## FAA3 (Long-chain-fatty-acid--CoA ligase 3), Saccharomyces cerevisiae [P39002]

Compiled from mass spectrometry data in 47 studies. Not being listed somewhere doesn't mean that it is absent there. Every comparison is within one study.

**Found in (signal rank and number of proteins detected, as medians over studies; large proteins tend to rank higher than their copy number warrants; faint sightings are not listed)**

- meiotic cells | no. 1200 of 2600 (1 study)
- cultured cells | no. 1500 of 3700 (39 studies, middle half 1100 to 2000)

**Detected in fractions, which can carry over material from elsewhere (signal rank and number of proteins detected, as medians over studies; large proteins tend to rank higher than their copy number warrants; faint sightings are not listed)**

- cultured cells, crude membranes | no. 630 of 3500 (1 study)
- cultured cells, chromatin | no. 790 of 4300 (2 studies, 640 to 950)
- cultured cells, carbonate-washed membranes | no. 700 of 2900 (1 study)
- cultured cells, mitochondria | no. 830 of 3500 (2 studies, 750 to 900)
- cultured cells, nucleus | no. 960 of 3400 (1 study)
- cultured cells, 12,000 g pellet | no. 1000 of 3600 (1 study)

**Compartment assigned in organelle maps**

- plasma membrane | yeast cells

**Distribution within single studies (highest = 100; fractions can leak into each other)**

- fractions of cultured cells: ER membranes, Rtn1 immunoisolation 100, crude membranes 67, carbonate-washed membranes 63, whole 33
- fractions of cultured cells: 12,000 g pellet 100, 6,000 g pellet 95, 24,000 g pellet 77, 3,000 g pellet 76, down to cytosol 1

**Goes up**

- Hsf1 depletion with Msn2/Msn4 deletion vs control strain, at 37 °C for 30 min [Saccharomyces cerevisiae anchor-away strain cells]: 2.1-fold (n=3)
- oleate vs glucose as carbon source [whole cells of Saccharomyces cerevisiae strain BY4741]: 2-fold (n=4)

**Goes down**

- tunicamycin (4 h) vs untreated [wild-type Saccharomyces cerevisiae cells grown in SCD medium]: 3-fold (n=4)
- rpn4 deletion vs wild type, both untreated [wild-type Saccharomyces cerevisiae cells grown in SCD medium]: 2.5-fold (n=4)
- desiccated and rehydrated soluble fraction vs total lysate [clarified lysate of Saccharomyces cerevisiae BY4742 cells from log-phase culture]: 1.8-fold (n=3)
- 8 mM DTT (2 h) vs untreated [whole-cell homogenate of Saccharomyces cerevisiae (strain SSY122) cells grown in SCD medium]: 1.7-fold (n=3)
- 2 ug/ml tunicamycin (3 h) vs untreated [whole-cell homogenate of Saccharomyces cerevisiae (strain SSY122) cells grown in SCD medium]: 2.5-fold (n=3)
- 37 °C vs 23 °C in wild type [mitochondria isolated from Saccharomyces cerevisiae YPH499 cells]: 3.1-fold (n=4)

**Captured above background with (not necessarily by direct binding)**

- Xrn1-TAP eluate vs total cell extract, post-diauxic shift [Xrn1-TAP affinity purifications from Saccharomyces cerevisiae (BY4741 background) vs total cell extracts of Saccharomyces cerevisiae Xrn1-TAP strain (BY4741 background)]: quantified only in Xrn1-TAP eluate (n=3)
- Prp43-TAP pull-down vs untagged control pull-down [TAP pull-downs from Saccharomyces cerevisiae BY4741 cells grown in YPD]: 3.1-fold (n=4)

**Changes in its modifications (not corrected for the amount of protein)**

- S6 phosphorylation (P39002): rapamycin for 1 h vs untreated, in npr1 deletion cells [Saccharomyces cerevisiae cells grown in synthetic dextrose complete medium]: 7.2-fold lower (n=3)